# Ribonucleoside-diphosphate reductase (ZMO1039), Zymomonas mobilis

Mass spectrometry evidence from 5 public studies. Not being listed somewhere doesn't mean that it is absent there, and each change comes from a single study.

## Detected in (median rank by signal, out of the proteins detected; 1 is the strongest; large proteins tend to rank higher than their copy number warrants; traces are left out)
* cultured cells — rank 230 of 1500 (5 studies, 160 to 410)

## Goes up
* oxygen exposure for 60 min vs anaerobic time zero — Zymomonas mobilis ZM4 cultures in minimal glucose medium — 1.7x (n=3)
* oxygen exposure for 120 min vs anaerobic time zero — Zymomonas mobilis ZM4 cultures in minimal glucose medium — 2.3x (n=3)
* cellobiose-adapted growth vs glucose growth — extracellular fraction (culture supernatant) of Zymomonas mobilis ZM4 expressing Caulobacter crescentus glycosyl hydrolase GH3 — 2.7x (n=3)
* sucrose-adapted growth vs glucose growth — extracellular fraction (culture supernatant) of Zymomonas mobilis ZM4 expressing Caulobacter crescentus glycosyl hydrolase GH3 — 1.8x (n=3)
* aerobic vs anaerobic growth, rich medium, growth phase — Zymomonas mobilis ZM4 cells grown in rich medium with glucose — 3x (n=3)
* aerobic vs anaerobic growth, rich medium, stationary phase — Zymomonas mobilis ZM4 cells grown in rich medium with glucose — 3.3x (n=3)
* 100% hydrolysate vs minimal medium — Zymomonas mobilis ZM4 cultures grown anaerobically — 1.6x (n=3)

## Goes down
* 6 h vs first sample during ammonium-limited shift to N2 fixation — anaerobic minimal-medium cultures of Zymomonas mobilis ZM4 grown on glucose — 1.9x (n=3)